== Xenopus tropicalis syncrip (heterogeneous nuclear ribonucleoprotein Q isoform X6) ==

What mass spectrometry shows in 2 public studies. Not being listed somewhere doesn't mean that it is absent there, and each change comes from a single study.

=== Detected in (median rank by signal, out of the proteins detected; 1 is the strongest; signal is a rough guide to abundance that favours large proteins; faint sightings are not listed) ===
* toe tip	no. 350 of 2300 (1 study)
* toe tip with claw	no. 380 of 2100 (1 study)
* back skin	no. 510 of 2100 (1 study)
* embryo	no. 750 of 1900 (1 study)